## actP, Cation/acetate symporter ActP in Acinetobacter baumannii

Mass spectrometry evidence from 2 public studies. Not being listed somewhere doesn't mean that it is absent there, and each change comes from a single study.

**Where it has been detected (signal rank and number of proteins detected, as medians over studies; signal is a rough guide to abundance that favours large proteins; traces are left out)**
  cultured cells; no. 1000 of 2300 (1 study)

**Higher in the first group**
  Acinetobacter baumannii ATCC 19606 cells; xanthocillin X vs DMSO: 1.7-fold (n=4)

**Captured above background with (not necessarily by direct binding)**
  Acinetobacter baumannii ATCC 17978 cultures, streptavidin pull-downs after photoaffinity labelling; 1x MIC photoaffinity probe with UV vs DMSO control without probe: 8.3-fold (n=4)
  Acinetobacter baumannii ATCC 17978 cultures, streptavidin pull-downs after photoaffinity labelling; 1x MIC photoaffinity probe with UV vs the same probe without UV: 7-fold (n=4)